## Copper transport protein (CELE_Y58A7A.1), Caenorhabditis elegans

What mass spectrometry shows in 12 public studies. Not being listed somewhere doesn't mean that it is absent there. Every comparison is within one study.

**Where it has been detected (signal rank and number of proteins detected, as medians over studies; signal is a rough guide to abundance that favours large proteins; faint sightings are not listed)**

- dauer larva | #1900 of 3100 (1 study)
- whole body | #2700 of 5100 (3 studies, 2500 to 2700)
- whole organism | #2900 of 4900 (3 studies, 2400 to 3400)
- whole animal | #3300 of 5500 (2 studies)
- young adult | #3400 of 5400 (1 study)

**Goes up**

- whole adult C. elegans worms; day 15 vs day 1 of adulthood, wild type: 1.8x (n=4)
- young adult Caenorhabditis elegans worms; vhl-1(ok161) mutant vs wild type: 2.3x (n=3)

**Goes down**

- insoluble protein aggregates from Caenorhabditis elegans; day 6 vs day 0, wild type: 1.7x (n=3)

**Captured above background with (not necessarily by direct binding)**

- anti-GFP immunoprecipitates from Caenorhabditis elegans animals; ENDU-2::EGFP pull-down vs control pull-down: quantified only in ENDU-2 IP (n=2)